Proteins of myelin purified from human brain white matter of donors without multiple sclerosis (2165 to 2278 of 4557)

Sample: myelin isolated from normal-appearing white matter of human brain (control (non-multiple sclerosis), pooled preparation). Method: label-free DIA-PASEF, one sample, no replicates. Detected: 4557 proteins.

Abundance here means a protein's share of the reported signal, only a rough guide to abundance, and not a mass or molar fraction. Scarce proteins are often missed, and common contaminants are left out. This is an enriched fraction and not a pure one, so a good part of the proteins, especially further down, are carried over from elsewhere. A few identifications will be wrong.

2165. S-adenosylmethionine synthase isoform type-2 (MAT2A): 68 ppm
2166. Valine--tRNA ligase (VARS1): 68 ppm
2167. Staphylococcal nuclease domain-containing protein 1 (SND1): 67 ppm, annotated in: cytoplasm and nucleus
2168. FAD synthase (FLAD1): 67 ppm, annotated in: mitochondrion and cytoplasm
2169. Stromal membrane-associated protein 1 (SMAP1): 67 ppm, annotated in: cell membrane
2170. Ras-related protein Rab-6B (RAB6B): 67 ppm, annotated in: Golgi and endoplasmic reticulum
2171. Acyl-coenzyme A thioesterase 8 (ACOT8): 67 ppm, annotated in: peroxisome
2172. X-ray repair cross-complementing protein 6 (XRCC6): 67 ppm, annotated in: nucleus and chromosome
2173. AP-3 complex subunit mu-2 (AP3M2): 67 ppm, annotated in: Golgi and cytoplasmic vesicle membrane
2174. LYR motif-containing protein 4 (LYRM4): 67 ppm, annotated in: mitochondrion and nucleus
2175. Triacylglycerol hydrolase DDHD2 (DDHD2): 67 ppm, annotated in: cytoplasm and cytosol
2176. 3-ketodihydrosphingosine reductase (KDSR): 67 ppm, annotated in: endoplasmic reticulum
2177. N-acetylglucosamine-6-phosphate deacetylase (AMDHD2): 67 ppm
2178. Protein THEM6 (THEM6): 67 ppm, annotated in: secreted
2179. TAR DNA-binding protein 43 (TARDBP): 67 ppm, annotated in: nucleus and cytoplasm
2180. Rab11 family-interacting protein 5 (RAB11FIP5): 67 ppm, annotated in: cytoplasm and recycling endosome membrane
2181. Arf-GAP with GTPase, ANK repeat and PH domain-containing protein 1 (AGAP1): 67 ppm, annotated in: cytoplasm
2182. Matrix-remodeling-associated protein 7 (MXRA7): 67 ppm, annotated in: membrane
2183. Folliculin (FLCN): 67 ppm, annotated in: lysosome and cytoplasm
2184. C2 domain-containing protein 2 (C2CD2): 67 ppm, annotated in: membrane
2185. Phosphoacetylglucosamine mutase (PGM3): 67 ppm
2186. Nicastrin (NCSTN): 67 ppm, annotated in: membrane and cytoplasmic vesicle membrane
2187. Electrogenic sodium bicarbonate cotransporter 1 (SLC4A4): 67 ppm, annotated in: basolateral cell membrane and cell membrane
2188. GTP-binding protein Di-Ras2 (DIRAS2): 67 ppm, annotated in: cell membrane
2189. Pleckstrin homology-like domain family B member 1 (PHLDB1): 67 ppm
2190. Stomatin (STOM): 67 ppm, annotated in: cell membrane and cytoplasm
2191. Sphingosine kinase 2 (SPHK2): 66 ppm, annotated in: cytoplasm and nucleus
2192. Branched-chain alpha-ketoacid dehydrogenase kinase (BCKDK): 66 ppm, annotated in: mitochondrion
2193. Ral GTPase-activating protein subunit alpha-1 (RALGAPA1): 66 ppm, annotated in: cytoplasm and nucleus
2194. 2-methoxy-6-polyprenyl-1,4-benzoquinol methylase, mitochondrial (COQ5): 66 ppm, annotated in: mitochondrion
2195. Secretory carrier-associated membrane protein 3 (SCAMP3): 66 ppm, annotated in: membrane
2196. Protein FAM171A1 (FAM171A1): 66 ppm, annotated in: cell membrane
2197. Protein transport protein Sec23A (SEC23A): 66 ppm, annotated in: cytoplasmic vesicle and copii-coated vesicle membrane
2198. Serine/threonine-protein phosphatase PGAM5, mitochondrial (PGAM5): 66 ppm, annotated in: mitochondrion
2199. Rho GTPase-activating protein 5 (ARHGAP5): 66 ppm, annotated in: cytoplasm and cell membrane
2200. Phosphatidylinositol 3-kinase regulatory subunit alpha (PIK3R1): 66 ppm
2201. Ras-related protein Rab-12 (RAB12): 66 ppm, annotated in: recycling endosome membrane and lysosome
2202. WD repeat-containing protein 20 (WDR20): 66 ppm, annotated in: cytoplasm and nucleus
2203. Mitogen-activated protein kinase kinase kinase kinase 2 (MAP4K2): 66 ppm, annotated in: cytoplasm and basolateral cell membrane
2204. Receptor expression-enhancing protein 2 (REEP2): 66 ppm, annotated in: membrane
2205. UV excision repair protein RAD23 homolog B (RAD23B): 66 ppm, annotated in: nucleus and cytoplasm
2206. Protein LRATD2 (LRATD2): 66 ppm
2207. Proteasome subunit alpha type-6 (PSMA6): 66 ppm, annotated in: cytoplasm and nucleus
2208. Lysosomal acid phosphatase (ACP2): 66 ppm, annotated in: lysosome
2209. Vacuolar protein sorting-associated protein 4A (VPS4A): 66 ppm, annotated in: late endosome membrane and midbody
2210. Threonine--tRNA ligase 1, cytoplasmic (TARS1): 66 ppm, annotated in: cytoplasm
2211. Sulfotransferase 4A1 (SULT4A1): 66 ppm, annotated in: cytoplasm
2212. Ribonucleoside-diphosphate reductase subunit M2 B (RRM2B): 66 ppm, annotated in: cytoplasm and nucleus
2213. Programmed cell death protein 10 (PDCD10): 66 ppm, annotated in: cytoplasm and Golgi
2214. Phosphatidylinositol-3-phosphate phosphatase MTMR7 (MTMR7): 66 ppm, annotated in: cytoplasm and endomembrane system
2215. Centrosomal protein of 97 kDa (CEP97): 66 ppm, annotated in: cytoplasm and cytoskeleton
2216. COP9 signalosome complex subunit 4 (COPS4): 66 ppm, annotated in: cytoplasm and nucleus
2217. Deubiquitinase OTUD6B (OTUD6B): 65 ppm
2218. Lysosomal alpha-glucosidase (GAA): 65 ppm, annotated in: lysosome
2219. Chitobiosyldiphosphodolichol beta-mannosyltransferase (ALG1): 65 ppm, annotated in: endoplasmic reticulum
2220. Nucleoside diphosphate kinase 3 (NME3): 65 ppm, annotated in: mitochondrion and cytoplasm
2221. eIF5-mimic protein 2 (BZW1): 65 ppm
2222. Ganglioside GM2 activator (GM2A): 65 ppm, annotated in: lysosome
2223. 5'-nucleotidase domain-containing protein 3 (NT5DC3): 65 ppm
2224. ERI1 exoribonuclease 3 (ERI3): 65 ppm
2225. Serine/threonine-protein phosphatase 2A 56 kDa regulatory subunit epsilon isoform (PPP2R5E): 65 ppm, annotated in: cytoplasm
2226. CD99 antigen-like protein 2 (CD99L2): 65 ppm, annotated in: cell membrane and cell junction
2227. Casein kinase II subunit beta (CSNK2B): 65 ppm, annotated in: nucleus
2228. PITH domain-containing protein 1 (PITHD1): 65 ppm, annotated in: cytoplasm
2229. Histone-arginine methyltransferase CARM1 (CARM1): 65 ppm, annotated in: nucleus and cytoplasm
2230. Surfeit locus protein 1 (SURF1): 65 ppm, annotated in: mitochondrion
2231. Proteasome subunit alpha type-1 (PSMA1): 65 ppm, annotated in: cytoplasm and nucleus
2232. Methionine aminopeptidase 1 (METAP1): 65 ppm, annotated in: cytoplasm
2233. SRSF protein kinase 2 (SRPK2): 65 ppm, annotated in: cytoplasm and nucleus
2234. 5'-AMP-activated protein kinase subunit beta-2 (PRKAB2): 65 ppm
2235. Ubiquitin carboxyl-terminal hydrolase isozyme L3 (UCHL3): 65 ppm, annotated in: cytoplasm
2236. Leucine-rich repeat-containing protein 59 (LRRC59): 65 ppm, annotated in: microsome membrane and endoplasmic reticulum
2237. KxDL motif-containing protein 1 (KXD1): 65 ppm, annotated in: lysosome
2238. Ras-related protein Rap-2b (RAP2B): 65 ppm, annotated in: recycling endosome membrane
2239. Cytosolic purine 5'-nucleotidase (NT5C2): 65 ppm, annotated in: cytoplasm and cytosol
2240. Ras-related protein Rab-28 (RAB28): 65 ppm, annotated in: cell membrane and cytoplasm
2241. Geranylgeranyl transferase type-2 subunit beta (RABGGTB): 65 ppm
2242. Peflin (PEF1): 65 ppm, annotated in: cytoplasm and endoplasmic reticulum
2243. Tax1-binding protein 1 (TAX1BP1): 65 ppm, annotated in: cytoplasm and mitochondrion
2244. Ubiquitin carboxyl-terminal hydrolase 47 (USP47): 64 ppm, annotated in: cytoplasm
2245. Rho guanine nucleotide exchange factor 10 (ARHGEF10): 64 ppm
2246. WD repeat-containing protein 26 (WDR26): 64 ppm, annotated in: cytoplasm and nucleus
2247. Flavin reductase (NADPH) (BLVRB): 64 ppm, annotated in: cytoplasm
2248. Chitinase domain-containing protein 1 (CHID1): 64 ppm, annotated in: secreted and lysosome
2249. Double-stranded RNA-specific editase B2 (ADARB2): 64 ppm, annotated in: nucleus
2250. Sec1 family domain-containing protein 1 (SCFD1): 64 ppm, annotated in: cytoplasm and endoplasmic reticulum
2251. Ribosomal protein S6 kinase alpha-2 (RPS6KA2): 64 ppm, annotated in: nucleus and cytoplasm
2252. Pleckstrin homology domain-containing family F member 1 (PLEKHF1): 64 ppm, annotated in: nucleus and cytoplasm
2253. Phosphofurin acidic cluster sorting protein 2 (PACS2): 64 ppm, annotated in: endoplasmic reticulum and mitochondrion
2254. Alpha-1,3/1,6-mannosyltransferase ALG2 (ALG2): 64 ppm, annotated in: endoplasmic reticulum
2255. Large ribosomal subunit protein eL36 (RPL36): 64 ppm, annotated in: cytoplasm and cytosol
2256. Serine/threonine-protein phosphatase 6 catalytic subunit (PPP6C): 64 ppm, annotated in: mitochondrion and cytoplasm
2257. Zinc finger FYVE domain-containing protein 21 (ZFYVE21): 64 ppm, annotated in: cell junction and focal adhesion
2258. BTB/POZ domain-containing protein 10 (BTBD10): 64 ppm, annotated in: nucleus and cytoplasm
2259. Dual specificity calcium/calmodulin-dependent 3',5'-cyclic nucleotide phosphodiesterase 1A (PDE1A): 64 ppm
2260. Large ribosomal subunit protein eL22 (RPL22): 64 ppm, annotated in: cytoplasm
2261. Peroxisomal membrane protein PEX14 (PEX14): 64 ppm, annotated in: peroxisome
2262. Microtubule-associated protein 1S (MAP1S): 64 ppm, annotated in: nucleus and cytoplasm
2263. Leucine-rich repeat-containing protein 40 (LRRC40): 64 ppm
2264. Eukaryotic translation initiation factor 3 subunit M (EIF3M): 64 ppm, annotated in: cytoplasm
2265. PDZ domain-containing protein GIPC1 (GIPC1): 64 ppm, annotated in: cytoplasm and membrane
2266. Ras-specific guanine nucleotide-releasing factor 2 (RASGRF2): 64 ppm, annotated in: cytoplasm and cell membrane
2267. Actin-binding LIM protein 2 (ABLIM2): 64 ppm, annotated in: cytoplasm
2268. Guanine nucleotide-binding protein subunit alpha-12 (GNA12): 63 ppm, annotated in: cell membrane and lateral cell membrane
2269. Syntaxin-6 (STX6): 63 ppm, annotated in: Golgi and recycling endosome membrane
2270. Girdin (CCDC88A): 63 ppm, annotated in: cell membrane and cytoplasm
2271. Vesicular glutamate transporter 1 (SLC17A7): 63 ppm, annotated in: cytoplasmic vesicle and secretory vesicle
2272. Mitochondrial import receptor subunit TOM22 homolog (TOMM22): 63 ppm, annotated in: mitochondrion
2273. KH domain-containing, RNA-binding, signal transduction-associated protein 1 (KHDRBS1): 63 ppm, annotated in: nucleus and cytoplasm
2274. Malonate--CoA ligase ACSF3, mitochondrial (ACSF3): 63 ppm, annotated in: mitochondrion
2275. Probable E3 ubiquitin-protein ligase HERC1 (HERC1): 63 ppm, annotated in: membrane and cytoplasm
2276. Protein S100-A9 (S100A9): 63 ppm, annotated in: secreted and cytoplasm
2277. Inactive hydroxysteroid dehydrogenase-like protein 1 (HSDL1): 63 ppm, annotated in: mitochondrion
2278. Receptor-type tyrosine-protein phosphatase alpha (PTPRA): 63 ppm, annotated in: cell membrane and cell junction